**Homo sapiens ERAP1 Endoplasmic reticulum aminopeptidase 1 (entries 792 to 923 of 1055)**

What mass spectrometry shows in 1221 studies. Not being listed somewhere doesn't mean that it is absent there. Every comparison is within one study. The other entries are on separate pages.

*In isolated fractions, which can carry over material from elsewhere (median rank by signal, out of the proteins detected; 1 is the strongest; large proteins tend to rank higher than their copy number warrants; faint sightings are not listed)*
• glioblastoma cells, mitochondria-associated membranes  no. 910 of 7500 (1 study)
• THP-1 cells, culture medium  no. 470 of 2000 (1 study)
• stem cells from human exfoliated deciduous teeth, culture medium  no. 500 of 2100 (1 study)
• BEL-1 cells, cell surface  no. 520 of 2300 (1 study)
• U2OS cells, mitochondria  no. 500 of 2100 (1 study)
• fibroblasts, nucleus (Homo sapiens with Murine respirovirus)  no. 910 of 6600 (1 study)
• MM.1S cells, cell surface  no. 600 of 2900 (1 study)
• HPDE cells, culture medium  no. 500 of 2000 (1 study)
• blood plasma, extracellular vesicles  no. 480 of 1800 (2 studies, 180 to 790)
• engineered vascular tissue, ECM-enriched extract (guanidine)  no. 1000 of 7800 (1 study)
• fibroblasts, nucleus  no. 940 of 6600 (1 study)
• engineered vascular tissue, soluble extract  no. 1100 of 8100 (1 study)
• N/TERT keratinocytes, cell surface  no. 630 of 2800 (1 study)
• ASC52telo cells, extracellular vesicles  no. 720 of 3700 (1 study)
• mesenchymal stromal cells, extracellular vesicles  no. 560 of 2200 (1 study)
• iPSC-derived astrocytes, culture medium  no. 690 of 3100 (1 study)
• HS-5 cells, culture medium  no. 540 of 1900 (1 study)
• EBV B lymphoblastoid cells, cell surface  no. 650 of 2700 (1 study)
• bronchial epithelial cells, mucus  no. 790 of 4000 (1 study)
• nasal epithelial cells, mucus  no. 810 of 4000 (1 study)
• SW480 cells, culture medium  no. 1000 of 5100 (1 study)
• BxPC-3 cells, culture medium  no. 720 of 2600 (1 study)
• A549 cells, early endosomes (Homo sapiens with Influenza A virus)  no. 1200 of 7400 (1 study)
• Huh7 cells, cytoplasm  no. 1100 of 5700 (1 study)
• LS1034 cells, culture medium  no. 1100 of 5700 (1 study)
• retina, RIPA buffer extract  no. 1000 of 4600 (1 study)
• A549 cells, late endosomes (Homo sapiens with Influenza A virus)  no. 1300 of 7200 (1 study)
• retinal pigment epithelium, mitochondria-enriched fraction  no. 1000 of 4100 (1 study)
• liver, low-speed pellet  no. 970 of 3600 (1 study)
• hippocampus, RIPA buffer extract  no. 1000 of 4200 (1 study)
• BEAS-2B cells, cytoplasm  no. 1000 of 3800 (1 study)
• hippocampus, lysis buffer extract  no. 1100 of 4300 (1 study)
• foreskin fibroblasts, cytoplasm  no. 1400 of 5900 (1 study)
• fibroblasts, cytosol (Homo sapiens with Murine respirovirus)  no. 1600 of 5900 (1 study)
• fibroblasts, cytosol  no. 1700 of 6100 (1 study)

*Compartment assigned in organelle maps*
• endoplasmic reticulum  MRC-5 cells, fibroblasts, HFFF2 cells, liver, HEK293 cells, THP-1 cells, CFBE41o- cells, A549 cells

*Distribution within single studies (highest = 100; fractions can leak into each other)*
• kidney cancer cell lines 100, pancreas cancer cell lines 87, upper aerodigestive tract cancer cell lines 77, biliary tract cancer cell lines 74, down to endometrium cancer cell lines 34
• hCMEC/D3 cells crude membranes 100, hCMEC/D3 cells plasma membrane 61, HBMEC/ciB cells crude membranes 47, HBMEC/ciB cells plasma membrane 33
• BT-549 cells 100, HCC1187 cells 47, HCC1937 cells 45, HCC1569 cells 45, down to LCC2 cells 26
• SUM149PT cells 100, T47D cells 66, CAL-51 cells 58, MDA-MB-157 cells 57, down to HCC1143 cells 47
• MDA-MB-231 cells 100, BT-549 cells 88, MDA-MB-468 cells 87, SUM185PE cells 70, down to MDA-MB-453 cells 32
• foreskin fibroblasts 100, embryoid bodies 37, induced pluripotent stem cells 22
• RKO cells 100, HT-29 cells 64, induced pluripotent stem cells 47
• TOM-1 cells cell surface 100, SUP-B15 cells cell surface 88, SEM cells cell surface 39, REH cells cell surface 36, down to EBV B lymphoblastoid cells cell surface 20
• ME-1 cells 100, THP-1 cells 76, RS4;11 cells 72, OCI-AML2 cells 51, down to HL-60 cells 13
• SK-MEL-3 cells 100, A375 cells 87, RPMI-7951 cells 81, SK-MEL-1 cells 73, down to G-361 cells 27
• KYSE-270 cells 100, SU.86.86 cells 65, TT cells 45, COR-L24 cells 31
• foreskin fibroblasts 100, embryonic stem cells 71
• HUVEC 100, iPSC-derived endothelial cells 62, induced pluripotent stem cells 19
• fractions of trophectoderm stem cells: nanovesicles 100, whole 80, extracellular vesicles 36
• Jurkat cells 100, SK-N-AS cells 50, CAL-33 cells 45, HEK293T cells 7
• RPE1 cells 100, U2OS cells 52, HCT116 cells 16, HEK293T cells 13
• SNU-387 cells 100, HLF cells 82, HLE cells 54, PLC/PRF/5 cells 47, down to PH5CH hepatocytes 11
• lung cancer cell lines culture medium 100, cancer-associated fibroblasts culture medium 53, colorectal cancer cell lines culture medium 47, pancreatic cancer cell lines culture medium 34
• HPAC cells 100, AsPC-1 cells 97, Panc 10.05 cells 64, PANC-1 cells 37, down to MIA PaCa-2 cells 10
• GAMG cells 100, Jurkat cells 72, HepG2 cells 51, MCF7 cells 29, down to HEK293 cells 7
• SNU-387 cells 100, HLF cells 81, HLE cells 54, PLC/PRF/5 cells 47, down to PH5CH cells 11
• astrocytes 100, GIN8 cells 87, GIN28 cells 47, GIN31 cells 25
• GIN8 cells membranes 100, astrocytes membranes 91, GIN28 cells membranes 77, GIN31 cells membranes 25
• A2780 cells 100, OVSAHO cells 56, JHOC-5 cells 51, CaOV3 cells 39, down to KURAMOCHI cells 18
• fractions of neural stem cells: cytosol 100, whole 100, nucleus 25
• NOMO-1 cells 100, MOLM-16 cells 37, K562 cells 23
• BT-549 cells 100, MDA-MB-231 cells 46, MCF10A cells 22
• fractions of MDA-MB-231 cells: motile vesicles 100, large extracellular vesicles 45, blebbisomes 37, small extracellular vesicles 4

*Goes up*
• human 1BR3-hTERT immortalized fibroblasts | 6 Gy irradiation (48 h) vs untreated, in PBRM1 knockout cells | 1.4-fold (n=2)
• human A375 melanoma cells | tunicamycin vs untreated, in parental cells | 2-fold (n=3, technical repeats)
• human A549 lung carcinoma cells (lysate) | actinomycin D + nutlin-3a vs untreated | quantified only in actinomycin D + nutlin-3a (n=3)
• human A549 cells | PR8 wild-type influenza A virus infection vs mock | 1.5-fold (n=6)
• human A549 cells with doxycycline-induced expression of a V5-tagged protein | interferon alpha (500 U/mL, 16 h) vs untreated, in eGFP-expressing cells | 2.1-fold (n=3)
• human A549 lung epithelial cells carrying an ISG15-promoter Renilla reporter (AIR cells) | wild-type IFN-beta 10x vs mock | 1.7-fold (n=3)
• human A549 lung epithelial cells carrying an ISG15-promoter Renilla reporter (AIR cells) | IFN-beta deltaS13 1x vs mock | 1.7-fold (n=3)
• human A549 lung epithelial cells carrying an ISG15-promoter Renilla reporter (AIR cells) | IFN-beta deltaS13 10x vs mock | 1.8-fold (n=3)
• ascending colon biopsies from pediatric patients | Crohn's disease affected area vs control | 1.7-fold (n=32)
• human ASC/TERT1 adipose-derived mesenchymal stem cells carrying an empty vector | osteogenic induction for 14 days vs growth medium (day 0), mock control cells | 2-fold (n=3)
• primary B cells isolated from human peripheral blood and cultured | EBV infection (14 days) vs uninfected | 1.4-fold (n=3)
• primary B cells isolated from human peripheral blood and cultured | EBV infection (28 days) vs uninfected | 1.7-fold (n=3)
• sorted CD14++CD16- classical blood monocytes of adults | ARDS vs healthy control | 3-fold (n=4)
• brain tissue from human donors | c9+FTLD-TDP vs healthy control | 1.5-fold (n=10)
• cultured human brain endothelial cells | interferon gamma vs untreated | 1.8-fold (n=3)
• brain organoids derived from human induced pluripotent stem cells | prototypic OROV BeAn infection vs mock | 2-fold (n=3)
• human BT-549 breast cancer cells vs human MCF-10A breast epithelial cells | BT-549 triple-negative breast cancer cells vs non-tumorigenic MCF-10A cells | 4.6-fold (n=9)
• human Calu-3 lung adenocarcinoma cells | ancestral SARS-CoV-2 (7 days) vs UV-inactivated ancestral virus | 1.3-fold (n=3)
• human Calu-3 lung adenocarcinoma cells | ancestral SARS-CoV-2 (7 days) vs not infected | 1.4-fold (n=3)
• human Calu-3 lung adenocarcinoma cells | alpha variant SARS-CoV-2 (7 days) vs not infected | 1.4-fold (n=3)
• engineered cardiac microtissues from human embryonic stem cell-derived cardiomyocytes and fibroblasts | hESC-macrophage engraftment vs no macrophages, day 3 | 1.7-fold (n=7)
• cultured human cells | STM METTL3 inhibitor vs DMSO | 1.4-fold (n=4)
• adipocytes differentiated in culture from stromal vascular fraction cells of human subcutaneous adipose tissue | rosiglitazone vs solvent control | 1.7-fold (n=7)
• conditioned medium of human DiFi colorectal cancer cells | 3D bioreactor vs 2D plate culture, exomeres | quantified only in Exomere 3D (n=3)
• conditioned medium of human DiFi colorectal cancer cells | 3D bioreactor vs 2D plate culture, supermeres | 10-fold (n=3)
• embryoid bodies differentiated from human hi12 iPSCs vs human hi12 induced pluripotent stem cells | embryoid bodies vs iPSCs | 1.6-fold (n=3)
• embryoid bodies differentiated from human H9 embryonic stem cells vs human H9 embryonic stem cells | embryoid body differentiation vs undifferentiated stem cells | 1.4-fold (n=3)
• embryoid bodies differentiated from human HS980 embryonic stem cells vs human HS980 embryonic stem cells | embryoid body differentiation vs undifferentiated stem cells | 1.5-fold (n=3)
• esophageal biopsies from humans | Barrett's esophagus vs normal esophagus | 2-fold (n=5)
• secretome of human fallopian tube secretory epithelial cells expanded in culture from tubal tissue | 5 µM clomiphene citrate (24 h) vs untreated | 3.9-fold (n=3)
• human GSC456 glioblastoma stem cells | YRDC knockdown vs control knockdown, both in high threonine medium | 1.7-fold (n=4)
• human HaCaT keratinocyte cell pellets | IL-1β vs vehicle control | 1.6-fold (n=5)
• human HAP1 cells | USP18 knockout vs wild type, both treated with IFN | 4.4-fold (n=3)
• human HAP1 cells | IFNα2a vs untreated, in USP18 knockout | 9.9-fold (n=3)
• human HAP1 wild-type cells | IFNγ vs untreated | 2.5-fold (n=3)
• human HAP1 TAP2 knockout cells | IFNγ vs untreated, in TAP2 knockout cells | 2.1-fold (n=3)
• human Flp-In T-REx HEK293 cells inducibly expressing V5-FLAG-tagged GCase or empty vector | E326K GCase overexpression vs empty vector | 1.6-fold (n=2)
• human HEK293 cells | AOX expression in COX6B1 knockout vs COX6B1 knockout | 1.8-fold (n=3)
• human HFF-1 foreskin fibroblasts | HCMV infection (48 h) vs mock, in ZAP knockout cells | 1.6-fold (n=4)
• human HFF-1 foreskin fibroblasts | HCMV infection (72 h) vs mock, in ZAP knockout cells | 1.6-fold (n=4)
• human HFFF-TERT fibroblasts, cell-surface glycoprotein enrichment | vaccinia virus infection (18 h) vs mock | 2.4-fold (n=2)
• human HL-60 acute myeloid leukemia cells | venetoclax-azacitidine resistant subline vs parental | 2.8-fold (n=4)
• human HMC3 microglial cells | Torin2 (24 h) vs DMSO | 1.7-fold (n=3)
• human HT-1080 fibrosarcoma cells | RSL3 vs vehicle (DMSO) | 1.3-fold (n=3)
• human HT-1080 cells | PSTK knockout vs wild type | 3.4-fold (n=5)
• human HT-1080 cells | PSTK knockout vs wild type, both treated with BSO | 4.5-fold (n=5)
• human HT29 colorectal cancer cells | PHD2 and GSTP1 double knockout vs control | 2.1-fold (n=3)
• human Huh7 cells | 10 µM DUBTAC A1 (48 h) vs DMSO | 1.7-fold (n=3)
• NP-40-insoluble fraction of human IMR90 lung fibroblasts | replicative senescent vs proliferative | 1.6-fold (n=4)
• human hiPSC-derived Ngn2-induced neurons vs human hiPSCs | Ngn2-induced neurons (18 days) vs hiPSCs | 2.2-fold (n=2)
• H9 human embryonic stem cells differentiating into induced neurons by NGN2 induction | day 6 vs day 0 of neuronal differentiation | 1.4-fold (n=2)
• H9 human embryonic stem cells differentiating into induced neurons by NGN2 induction | day 8 vs day 0 of neuronal differentiation | 1.4-fold (n=2)
• H9 human embryonic stem cells differentiating into induced neurons by NGN2 induction | day 10 vs day 0 of neuronal differentiation | 1.3-fold (n=2)
• H9 human embryonic stem cells differentiating into induced neurons by NGN2 induction | day 12 vs day 0 of neuronal differentiation | 1.4-fold (n=2)
• human iPSC-derived cardiomyocytes | day 60 vs day 5 of maturation, wild type | 3.5-fold (n=3)
• human iPSC-derived cardiomyocytes | day 60 vs day 5 of maturation, cTnC D65A mutant | 5.9-fold (n=3)
• human iPSC-derived endothelial cells vs human induced pluripotent stem cells | iPSC-derived endothelial cells (day 21) vs undifferentiated iPSCs | 3.3-fold (n=3)
• human induced pluripotent stem cells differentiated into keratinocytes in culture | day 17 of differentiation vs day 0 | 3.2-fold (n=5)
• human induced pluripotent stem cells differentiated into keratinocytes in culture | passage 0 vs day 17 of differentiation | 1.5-fold (n=5)
• human KOLF2.1J iPSCs differentiated into neurons in culture | day 21 of neuronal differentiation vs undifferentiated iPSCs | 1.6-fold (n=5)
• human NGN3-inducible iPSC-derived neurons (NGN3m line) differentiated in culture | day 5 vs day 0 of doxycycline-induced NGN3 differentiation | 1.6-fold (n=3)
• human Ff-I01 iPSCs differentiated into hepatocyte-like cells in 2D culture | day 17 of differentiation vs day 0 iPSCs | 1.5-fold (n=2)
• human Ff-I01 iPSCs differentiated into hepatocyte-like cells in 2D culture | day 21 of differentiation vs day 0 iPSCs | 2.1-fold (n=3)
• human jejunal enteroids derived from adult stem cells | basal-out suspension culture vs Matrigel culture, both in differentiation medium for 6 days | 3.2-fold (n=4)
• human jejunal enteroids derived from adult stem cells | apical-out suspension culture vs Matrigel culture, both in differentiation medium for 6 days | 3.7-fold (n=4)
• human JeKo-1 mantle cell lymphoma cells with CRISPR activation | CTL019 CAR-T cells (3 days) vs no CAR-T cells, non-targeting control | 1.7-fold (n=3)
• human K029A melanoma cells | chronic BRAF-inhibitor resistant vs parental, both DMSO-treated | 1.3-fold (n=3)
• human imatinib-resistant ImR K562 cells transduced with shRNA | LIN28A shRNA knockdown vs scrambled shRNA | 1.3-fold (n=3)